Caenorhabditis elegans tmem-189, Lipid_desat domain-containing protein [Q9XW52]

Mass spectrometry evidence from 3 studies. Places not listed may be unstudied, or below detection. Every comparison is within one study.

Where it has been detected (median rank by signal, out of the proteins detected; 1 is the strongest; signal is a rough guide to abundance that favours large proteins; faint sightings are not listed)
  whole animal  no. 3600 of 5500 (2 studies, 3200 to 4000)

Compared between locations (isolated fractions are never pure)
  Caenorhabditis elegans; gonad vs intestine, single-worm tissue: quantified only in intestine, 1 worm (n=6)
  Caenorhabditis elegans; gonad vs intestine, tissue pooled from five worms: quantified only in intestine, 5 worms (n=4)